dadA1, D-amino acid dehydrogenase 1, Pseudomonas aeruginosa [Q9HTQ0]

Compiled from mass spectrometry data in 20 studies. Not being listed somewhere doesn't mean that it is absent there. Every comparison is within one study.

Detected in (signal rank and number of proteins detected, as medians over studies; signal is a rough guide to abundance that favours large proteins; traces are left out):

* cultured cells (Pseudomonas aeruginosa with Pseudomonas phage WCHPA-P1): no. 160 of 3400 (1 study)
* cultured cells (Pseudomonas aeruginosa with Pseudomonas phage phiKZ): no. 390 of 3000 (2 studies, 360 to 420)
* cultured cells (Pseudomonas aeruginosa with Achromobacter xylosoxidans): no. 270 of 840 (1 study)
* cultured cells: no. 500 of 2300 (14 studies, middle half 270 to 670)
* intracellular in epithelial cells (Pseudomonas aeruginosa with Homo sapiens): no. 2600 of 4200 (1 study)

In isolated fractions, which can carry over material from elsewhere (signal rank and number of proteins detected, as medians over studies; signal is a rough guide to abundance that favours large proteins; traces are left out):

* cultured cells, membranes: no. 160 of 3600 (1 study)
* cultured cells, extracellular vesicles: no. 340 of 1500 (2 studies, 290 to 390)

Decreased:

* oxaborole-resistant mutant 11 vs wild type, in Pseudomonas aeruginosa cultured in LB medium to early stationary phase: 1.5-fold (n=4)

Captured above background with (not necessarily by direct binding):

* heme probe IW39 vs DMSO, cells grown in minimal medium, in probe-labelled, biotin-enriched proteins from Pseudomonas aeruginosa PAO1 cells: 6.4-fold (n=4)